Title: rad2 (Flap endonuclease 1), Schizosaccharomyces pombe

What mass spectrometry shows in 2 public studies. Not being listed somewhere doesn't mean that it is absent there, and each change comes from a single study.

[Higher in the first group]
- phosphate-free medium for 8 h vs before starvation [Schizosaccharomyces pombe whole-cell lysates]: 1.6x
- phosphate-free medium for 12 h vs before starvation [Schizosaccharomyces pombe whole-cell lysates]: 1.5x
- phosphate-free medium for 24 h vs before starvation [Schizosaccharomyces pombe whole-cell lysates]: 1.7x

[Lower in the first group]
- phosphate starvation for 12 h vs phosphate-replete medium [culture medium of Schizosaccharomyces pombe cells grown in defined synthetic medium for 12 h]: 3x (n=3)